**Toxoplasma gondii TGGT1_245730, phosphatidylinositol-4-phosphate 5-Kinase**

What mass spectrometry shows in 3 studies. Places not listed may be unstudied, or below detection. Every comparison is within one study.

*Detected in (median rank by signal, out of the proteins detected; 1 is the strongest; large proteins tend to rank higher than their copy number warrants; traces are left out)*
- tachyzoites  no. 2200 of 4800 (2 studies, 2000 to 2400)

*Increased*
- Toxoplasma gondii GT1 tachyzoites purified from infected human foreskin fibroblast cultures; iron depletion (deferoxamine) vs control: 1.5x (n=3)
- Toxoplasma gondii tachyzoites (RH dKU80 background) complemented with TgPRO, grown in human fibroblasts and isolated; 1% oxygen vs 21% oxygen, in parasites with wild-type TgPRO: 1.3x (n=3)